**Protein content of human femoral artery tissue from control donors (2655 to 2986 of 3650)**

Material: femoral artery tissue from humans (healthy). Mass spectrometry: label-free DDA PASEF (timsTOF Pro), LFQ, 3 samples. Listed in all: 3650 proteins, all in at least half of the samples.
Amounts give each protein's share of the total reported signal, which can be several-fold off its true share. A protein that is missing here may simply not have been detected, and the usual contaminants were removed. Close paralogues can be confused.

gene	name	abundance (ppm)	found_in
CCDC124	Coiled-coil domain-containing protein 124	19	3/3
PLSCR1	Phospholipid scramblase 1	18	3/3
KCNMA1	Calcium-activated potassium channel subunit alpha-1	18	3/3
SART3	Spliceosome associated factor 3, U4/U6 recycling protein	18	3/3
GUSB	Beta-glucuronidase	18	3/3
NAA15	N-alpha-acetyltransferase 15, NatA auxiliary subunit	18	3/3
PIP4K2C	Phosphatidylinositol 5-phosphate 4-kinase type-2 gamma	18	3/3
PPP2R5C	Serine/threonine-protein phosphatase 2A 56 kDa regulatory subunit gamma isoform	18	3/3
TNPO2	Transportin-2	18	3/3
RRM2B	Ribonucleoside-diphosphate reductase subunit M2 B	18	3/3
APPL2	DCC-interacting protein 13-beta	18	3/3
STK26	Serine/threonine-protein kinase 26	18	3/3
UBA7	Ubiquitin-like modifier-activating enzyme 7	18	3/3
RNPS1	RNA-binding protein with serine-rich domain 1	18	2/3
PGM2L1	Glucose 1,6-bisphosphate synthase	18	3/3
CDC42EP4	Cdc42 effector protein 4	18	3/3
CLPP	ATP-dependent Clp protease proteolytic subunit, mitochondrial	18	3/3
SASH1	SAM and SH3 domain-containing protein 1	18	2/3
ARMT1	Damage-control phosphatase ARMT1	18	3/3
PPP1R21	Protein phosphatase 1 regulatory subunit 21	18	3/3
DCTN5	Dynactin subunit 5	18	3/3
MGMT	Methylated-DNA--protein-cysteine methyltransferase	18	2/3
DHRS1	Dehydrogenase/reductase SDR family member 1	18	3/3
DGLUCY	D-glutamate cyclase, mitochondrial	18	3/3
MYEF2	Myelin expression factor 2	18	2/3
ITGA9	Integrin alpha-9	18	3/3
PDXDC1	Pyridoxal-dependent decarboxylase domain-containing protein 1	18	2/3
PPP1CC	Serine/threonine-protein phosphatase PP1-gamma catalytic subunit	18	3/3
FNBP1	Formin-binding protein 1	18	3/3
PTPRS/PTPRD	Receptor-type tyrosine-protein phosphatase S	18	3/3
MEGF6	Multiple epidermal growth factor-like domains protein 6	18	3/3
ABLIM1	Actin-binding LIM protein 1	18	3/3
NUDT16	U8 snoRNA-decapping enzyme	18	3/3
IPO9	Importin-9	18	3/3
TAPBP	Tapasin	18	3/3
GOLGA3	Golgin subfamily A member 3	18	3/3
UBE3C	Ubiquitin-protein ligase E3C	18	3/3
FETUB	Fetuin-B	18	2/3
SLC1A5	Neutral amino acid transporter B(0)	18	3/3
MNDA	Myeloid cell nuclear differentiation antigen	18	3/3
NHERF1	Na(+)/H(+) exchange regulatory cofactor NHE-RF1	18	3/3
AAK1	AP2-associated protein kinase 1	18	3/3
SRSF5	Serine/arginine-rich splicing factor 5	18	3/3
ANK2	Ankyrin-2	18	3/3
VPS16	Vacuolar protein sorting-associated protein 16 homolog	18	3/3
TNIK/MAP4K4/MINK1	TRAF2 and NCK-interacting protein kinase	18	3/3
OSBPL1A	Oxysterol-binding protein-related protein 1	18	3/3
DNAJC11	DnaJ homolog subfamily C member 11	18	3/3
MICAL1	[F-actin]-monooxygenase MICAL1	18	3/3
SIRT2	NAD-dependent protein deacetylase sirtuin-2	18	3/3
KCNMB1	Calcium-activated potassium channel subunit beta-1	18	3/3
TIAL1	Nucleolysin TIAR	18	3/3
DEK	Protein DEK	18	3/3
PPCS	Phosphopantothenate--cysteine ligase	18	3/3
EEF1E1	Eukaryotic translation elongation factor 1 epsilon-1	17	3/3
ADO	2-aminoethanethiol dioxygenase	17	2/3
SLC25A13	Electrogenic aspartate/glutamate antiporter SLC25A13, mitochondrial	17	2/3
TRNT1	CCA tRNA nucleotidyltransferase 1, mitochondrial	17	3/3
PDCL3	Phosducin-like protein 3	17	3/3
ALOX5	Polyunsaturated fatty acid 5-lipoxygenase	17	3/3
NDUFB1	NADH dehydrogenase [ubiquinone] 1 beta subcomplex subunit 1	17	2/3
PTRHD1	Putative peptidyl-tRNA hydrolase PTRHD1	17	3/3
CPSF6	Cleavage and polyadenylation specificity factor subunit 6	17	3/3
STK4	Serine/threonine-protein kinase 4	17	3/3
TIMM10	Mitochondrial import inner membrane translocase subunit Tim10	17	3/3
QPCT	Glutaminyl-peptide cyclotransferase	17	2/3
SULT1A1/SULT1A2	Sulfotransferase 1A1	17	3/3
ECI2	Enoyl-CoA delta isomerase 2	17	3/3
PCDH7	Protocadherin-7	17	3/3
HK3	Hexokinase-3	17	2/3
SPART	Spartin	17	3/3
CTHRC1	Collagen triple helix repeat-containing protein 1	17	3/3
RAB2B	Ras-related protein Rab-2B	17	3/3
RP2	Protein XRP2	17	3/3
PLCG1	1-phosphatidylinositol 4,5-bisphosphate phosphodiesterase gamma-1	17	3/3
VIT	Vitrin	17	3/3
NRIP2	Nuclear receptor-interacting protein 2	17	2/3
ATP6V1H	V-type proton ATPase subunit H	17	3/3
ELANE	Neutrophil elastase	17	2/3
EMC4	ER membrane protein complex subunit 4	17	2/3
SLIRP	SRA stem-loop-interacting RNA-binding protein, mitochondrial	17	3/3
PRKAG2	5'-AMP-activated protein kinase subunit gamma-2	17	2/3
MCCC2	Methylcrotonoyl-CoA carboxylase beta chain, mitochondrial	17	3/3
ANGPTL2	Angiopoietin-related protein 2	17	3/3
ANK1	Ankyrin-1	17	3/3
VASN	Vasorin	17	3/3
METTL26	Methyltransferase-like 26	17	3/3
PPP1R18	Phostensin	17	3/3
BASP1	Brain acid soluble protein 1	17	3/3
HMOX1	Heme oxygenase 1	17	3/3
IDE	Insulin-degrading enzyme	17	3/3
EPB41	Protein 4.1	17	3/3
PROC	Vitamin K-dependent protein C	17	2/3
CHD4	Chromodomain-helicase-DNA-binding protein 4	17	3/3
PGM3	Phosphoacetylglucosamine mutase	17	3/3
SRP72	Signal recognition particle subunit SRP72	17	3/3
BABAM2	BRISC and BRCA1-A complex member 2	17	3/3
CYB5R2	NADH-cytochrome b5 reductase 2	17	3/3
PLOD3	Multifunctional procollagen lysine hydroxylase and glycosyltransferase LH3	17	3/3
MT-ND4	NADH-ubiquinone oxidoreductase chain 4	16	3/3
STBD1	Starch-binding domain-containing protein 1	16	2/3
GMFG	Glia maturation factor gamma	16	2/3
SMAP2	Stromal membrane-associated protein 2	16	3/3
UCHL5	Ubiquitin carboxyl-terminal hydrolase isozyme L5	16	3/3
VIPAS39	Spermatogenesis-defective protein 39 homolog	16	3/3
CCDC47	PAT complex subunit CCDC47	16	3/3
OSBPL8	Oxysterol-binding protein-related protein 8	16	3/3
CRLF1	Cytokine receptor-like factor 1	16	3/3
PABPC4	Polyadenylate-binding protein 4	16	3/3
NUP133	Nuclear pore complex protein Nup133	16	3/3
BRCC3	Lys-63-specific deubiquitinase BRCC36	16	3/3
LACTB	Serine beta-lactamase-like protein LACTB, mitochondrial	16	3/3
BET1	BET1 homolog	16	3/3
LTN1	E3 ubiquitin-protein ligase listerin	16	2/3
PLAC9	Placenta-specific protein 9	16	2/3
IKBIP	Inhibitor of nuclear factor kappa-B kinase-interacting protein	16	3/3
TMEM11	Transmembrane protein 11, mitochondrial	16	2/3
EGFR	Epidermal growth factor receptor	16	3/3
SRSF10/SRSF12	Serine/arginine-rich splicing factor 10	16	3/3
FAF1	FAS-associated factor 1	16	3/3
HSPBP1	Hsp70-binding protein 1	16	3/3
BCL2L13	Bcl-2-like protein 13	16	3/3
LETM1	Mitochondrial proton/calcium exchanger protein	16	3/3
EPB42	Protein 4.2	16	3/3
NCKIPSD	NCK-interacting protein with SH3 domain	16	3/3
PRPS2	Ribose-phosphate pyrophosphokinase 2	16	3/3
CYBB	NADPH oxidase 2	16	3/3
DOCK5	Dedicator of cytokinesis protein 5	16	3/3
PAPSS1	Bifunctional 3'-phosphoadenosine 5'-phosphosulfate synthase 1	16	3/3
HIKESHI	Protein Hikeshi	16	2/3
UBAP2L	Ubiquitin-associated protein 2-like	16	3/3
LBR	Delta(14)-sterol reductase LBR	16	3/3
EPM2A	Laforin	16	2/3
APOL2	Apolipoprotein L2	16	3/3
AAR2	Protein AAR2 homolog	16	3/3
AKT2	RAC-beta serine/threonine-protein kinase	16	3/3
APIP	Methylthioribulose-1-phosphate dehydratase	16	3/3
AFAP1	Actin filament-associated protein 1	16	2/3
SSC5D	Soluble scavenger receptor cysteine-rich domain-containing protein SSC5D	16	3/3
SLC1A4	Neutral amino acid transporter A	16	3/3
EIF5B	Eukaryotic translation initiation factor 5B	16	2/3
CKM	Creatine kinase M-type	16	2/3
SEPTIN4	Septin-4	16	3/3
COQ9	Ubiquinone biosynthesis protein COQ9, mitochondrial	16	2/3
APOO	MICOS complex subunit MIC26	16	2/3
DRG2	Developmentally-regulated GTP-binding protein 2	16	3/3
SHMT1	Serine hydroxymethyltransferase, cytosolic	16	3/3
MVB12A	Multivesicular body subunit 12A	16	2/3
TRIM5	Tripartite motif-containing protein 5	16	3/3
SDF2L1	Stromal cell-derived factor 2-like protein 1	16	3/3
MAGED2	Melanoma-associated antigen D2	16	3/3
FBLN7	Fibulin-7	16	3/3
LAMA2	Laminin subunit alpha-2	16	3/3
PTPRA	Receptor-type tyrosine-protein phosphatase alpha	16	3/3
RHOT2	Mitochondrial Rho GTPase 2	16	2/3
HDAC1	Histone deacetylase 1	16	3/3
TRAM1	Translocating chain-associated membrane protein 1	16	3/3
TRAPPC3	Trafficking protein particle complex subunit 3	15	3/3
RUSF1	RUS family member 1	15	3/3
MYG1	MYG1 exonuclease	15	3/3
STMN1	Stathmin	15	2/3
LMO7	LIM domain only protein 7	15	3/3
PLEKHO2	Pleckstrin homology domain-containing family O member 2	15	3/3
AKT1S1	Proline-rich AKT1 substrate 1	15	3/3
MYOC	Myocilin	15	2/3
PFAS	Phosphoribosylformylglycinamidine synthase	15	3/3
EXOC3	Exocyst complex component 3	15	3/3
JAGN1	Protein jagunal homolog 1	15	2/3
WASH3P/WASH2P/WASHC1/…	Putative WAS protein family homolog 3	15	3/3
TXNRD2	Thioredoxin reductase 2, mitochondrial	15	3/3
AKAP1	A-kinase anchor protein 1, mitochondrial	15	3/3
COMMD6	COMM domain-containing protein 6	15	3/3
AMDHD2	N-acetylglucosamine-6-phosphate deacetylase	15	3/3
CCDC22	Coiled-coil domain-containing protein 22	15	3/3
QKI	KH domain-containing RNA-binding protein QKI	15	3/3
NXN	Nucleoredoxin	15	3/3
CCN3	CCN family member 3	15	3/3
PIK3R1	Phosphatidylinositol 3-kinase regulatory subunit alpha	15	3/3
TBC1D13	TBC1 domain family member 13	15	3/3
MMP14	Matrix metalloproteinase-14	15	3/3
SPCS3	Signal peptidase complex subunit 3	15	2/3
PABPN1	Polyadenylate-binding protein 2	15	3/3
NCEH1	Neutral cholesterol ester hydrolase 1	15	3/3
PPL	Periplakin	15	3/3
FKBP11	Peptidyl-prolyl cis-trans isomerase FKBP11	15	3/3
SNRPA	U1 small nuclear ribonucleoprotein A	15	3/3
FBXO7	F-box only protein 7	15	3/3
IFT25	Intraflagellar transport protein 25 homolog	15	2/3
ATL1	Atlastin-1	15	3/3
DNAJB2	DnaJ homolog subfamily B member 2	15	3/3
CDK6	Cyclin-dependent kinase 6	15	2/3
ACSS2	Acetyl-coenzyme A synthetase, cytoplasmic	15	3/3
GAPVD1	GTPase-activating protein and VPS9 domain-containing protein 1	15	3/3
CELF2	CUGBP Elav-like family member 2	15	3/3
GOLPH3	Golgi phosphoprotein 3	15	2/3
ADPRH	ADP-ribosylhydrolase ARH1	15	3/3
VPS33A	Vacuolar protein sorting-associated protein 33A	15	3/3
GPD2	Glycerol-3-phosphate dehydrogenase, mitochondrial	15	3/3
MID1	E3 ubiquitin-protein ligase Midline-1	15	2/3
BCLAF1	Bcl-2-associated transcription factor 1	15	3/3
ATP1B1	Sodium/potassium-transporting ATPase subunit beta-1	15	3/3
TP53I3	Quinone oxidoreductase PIG3	15	3/3
LGALSL	Galectin-related protein	15	3/3
STX5	Syntaxin-5	14	3/3
HMOX2	Heme oxygenase 2	14	3/3
SDC2	Syndecan-2	14	2/3
MT-CO1	Cytochrome c oxidase subunit 1	14	2/3
GHITM	Growth hormone-inducible transmembrane protein	14	2/3
TBC1D2B	TBC1 domain family member 2B	14	3/3
SEC24B	Protein transport protein Sec24B	14	3/3
MFN2	Mitofusin-2	14	3/3
SRRT	Serrate RNA effector molecule homolog	14	3/3
TPMT	Thiopurine S-methyltransferase	14	3/3
EXOC5	Exocyst complex component 5	14	3/3
APOBEC3C	DNA dC->dU-editing enzyme APOBEC-3C	14	3/3
TBC1D15	TBC1 domain family member 15	14	3/3
RPS29	Small ribosomal subunit protein uS14	14	3/3
BAG6	Large proline-rich protein BAG6	14	3/3
MAVS	Mitochondrial antiviral-signaling protein	14	3/3
SYAP1	Synapse-associated protein 1	14	3/3
PLBD2	Putative phospholipase B-like 2	14	3/3
TBC1D1	TBC1 domain family member 1	14	3/3
RBMXL1	RNA binding motif protein, X-linked-like-1	14	2/3
CAMP	Cathelicidin antimicrobial peptide	14	3/3
RABL6	Rab-like protein 6	14	3/3
SMU1	WD40 repeat-containing protein SMU1	14	3/3
SAR1B	Small COPII coat GTPase SAR1B	14	2/3
ACP2	Lysosomal acid phosphatase	14	3/3
CDC42EP1	Cdc42 effector protein 1	14	2/3
LPCAT2	Lysophosphatidylcholine acyltransferase 2	14	3/3
TCIRG1	V-type proton ATPase 116 kDa subunit a 3	14	2/3
SNRNP40	U5 small nuclear ribonucleoprotein 40 kDa protein	14	3/3
FKBP15	FK506-binding protein 15	14	3/3
CSNK2A2	Casein kinase II subunit alpha'	14	3/3
SCYL2	SCY1-like protein 2	14	3/3
OTULINL	Inactive ubiquitin thioesterase OTULINL	14	2/3
SRPX2	Sushi repeat-containing protein SRPX2	14	3/3
SGTA	Small glutamine-rich tetratricopeptide repeat-containing protein alpha	14	3/3
HCFC1	Host cell factor 1	14	3/3
ARFGAP2	ADP-ribosylation factor GTPase-activating protein 2	14	3/3
RANBP3	Ran-binding protein 3	14	3/3
KLHL42	Kelch-like protein 42	14	2/3
RBM12	RNA-binding protein 12	14	3/3
RIMOC1	RAB7A-interacting MON1-CCZ1 complex subunit 1	14	2/3
CTIF	CBP80/20-dependent translation initiation factor	14	3/3
SUMO1/SUMO1P1	Small ubiquitin-related modifier 1	14	3/3
VPS37C	Vacuolar protein sorting-associated protein 37C	14	2/3
SLC66A3	Solute carrier family 66 member 3	14	2/3
SFXN1	Sideroflexin-1	14	3/3
IMPACT	Protein IMPACT	14	2/3
RASA1	Ras GTPase-activating protein 1	14	3/3
MYO9B	Unconventional myosin-IXb	14	3/3
SGSH	N-sulphoglucosamine sulphohydrolase	14	3/3
RAB22A	Ras-related protein Rab-22A	14	3/3
RAB11FIP5	Rab11 family-interacting protein 5	14	3/3
EPS8L2	Epidermal growth factor receptor kinase substrate 8-like protein 2	14	2/3
PPM1G	Protein phosphatase 1G	14	3/3
GALE	UDP-glucose 4-epimerase	14	3/3
CSNK1A1/CSNK1A1L	Casein kinase I isoform alpha	14	2/3
AGPS	Alkyldihydroxyacetonephosphate synthase, peroxisomal	14	3/3
MIF4GD	MIF4G domain-containing protein	14	3/3
VPS18	Vacuolar protein sorting-associated protein 18 homolog	14	3/3
DMTN	Dematin	14	2/3
PHLDB1	Pleckstrin homology-like domain family B member 1	14	3/3
RANGAP1	Ran GTPase-activating protein 1	14	3/3
TBCD	Tubulin-specific chaperone D	13	3/3
CELF1	CUGBP Elav-like family member 1	13	2/3
EXOC6B	Exocyst complex component 6B	13	3/3
STAU1	Double-stranded RNA-binding protein Staufen homolog 1	13	3/3
MINPP1	Multiple inositol polyphosphate phosphatase 1	13	3/3
SUPT16H	FACT complex subunit SPT16	13	3/3
ARRB1	Beta-arrestin-1	13	3/3
STX2	Syntaxin-2	13	3/3
TAF15	TATA-binding protein-associated factor 2N	13	2/3
LMF2	Lipase maturation factor 2	13	3/3
DKC1	H/ACA ribonucleoprotein complex subunit DKC1	13	3/3
PGP	Glycerol-3-phosphate phosphatase	13	3/3
NDUFA6	NADH dehydrogenase [ubiquinone] 1 alpha subcomplex subunit 6	13	3/3
COL28A1	Collagen alpha-1(XXVIII) chain	13	2/3
PTP4A2/PTP4A1	Protein tyrosine phosphatase type IVA 2	13	3/3
GCHFR	GTP cyclohydrolase 1 feedback regulatory protein	13	3/3
EXOC8	Exocyst complex component 8	13	3/3
NGFR	Tumor necrosis factor receptor superfamily member 16	13	2/3
NOP56	Nucleolar protein 56	13	3/3
DPP9	Dipeptidyl peptidase 9	13	2/3
NMRAL1	NmrA-like family domain-containing protein 1	13	2/3
EIF2B2	Translation initiation factor eIF2B subunit beta	13	2/3
CHST14	Carbohydrate sulfotransferase 14	13	3/3
MZB1	Marginal zone B- and B1-cell-specific protein	13	2/3
PDE6D	Retinal rod rhodopsin-sensitive cGMP 3',5'-cyclic phosphodiesterase subunit delta	13	3/3
TRIM22	E3 ubiquitin-protein ligase TRIM22	13	3/3
ACOT7	Cytosolic acyl coenzyme A thioester hydrolase	13	3/3
CERS2	Ceramide synthase 2	13	3/3
MCCC1	Methylcrotonoyl-CoA carboxylase subunit alpha, mitochondrial	13	3/3
MOCS3	Adenylyltransferase and sulfurtransferase MOCS3	13	2/3
IL34	Interleukin-34	13	2/3
TMEM30A	Cell cycle control protein 50A	13	3/3
ACAP2	Arf-GAP with coiled-coil, ANK repeat and PH domain-containing protein 2	13	3/3
TST	Thiosulfate sulfurtransferase	13	3/3
COMMD4	COMM domain-containing protein 4	13	3/3
COMMD3	COMM domain-containing protein 3	13	3/3
SARM1	NAD(+) hydrolase SARM1	13	3/3
CUL4B	Cullin-4B	13	2/3
HERC4	Probable E3 ubiquitin-protein ligase HERC4	13	3/3
GLYR1	Cytokine-like nuclear factor N-PAC	13	2/3
TRAPPC4	Trafficking protein particle complex subunit 4	13	3/3
STRIP1	Striatin-interacting protein 1	13	3/3
IRF2BP2	Interferon regulatory factor 2-binding protein 2	13	3/3
MRI1	Methylthioribose-1-phosphate isomerase	13	3/3
CD276	CD276 antigen	13	3/3
GUCY1B1	Guanylate cyclase soluble subunit beta-1	13	3/3
COLEC12	Collectin-12	13	3/3
CENPV	Centromere protein V	13	2/3
VPS35L	VPS35 endosomal protein-sorting factor-like	13	3/3
ATP6V1F	V-type proton ATPase subunit F	13	3/3
COMMD5	COMM domain-containing protein 5	13	2/3
OAS3	2'-5'-oligoadenylate synthase 3	13	3/3
MYL6B	Myosin light chain 6B	13	2/3
SLC35A4	SLC35A4 upstream open reading frame protein	13	2/3
IGSF8	Immunoglobulin superfamily member 8	13	3/3
ENO3	Beta-enolase	13	3/3
SESTD1	SEC14 domain and spectrin repeat-containing protein 1	13	2/3
CDKN2C	Cyclin-dependent kinase 4 inhibitor C	13	2/3
CTBP2	C-terminal-binding protein 2	12	3/3
TMBIM6	Bax inhibitor 1	12	3/3
TMEM165	Putative divalent cation/proton antiporter TMEM165	12	2/3
CASP1	Caspase-1	12	3/3
ZPR1	Zinc finger protein ZPR1	12	2/3
CNOT1	CCR4-NOT transcription complex subunit 1	12	3/3
RIPK1	Receptor-interacting serine/threonine-protein kinase 1	12	3/3
NUBPL	Iron-sulfur cluster transfer protein NUBPL	12	2/3
HSPA4L	Heat shock 70 kDa protein 4L	12	3/3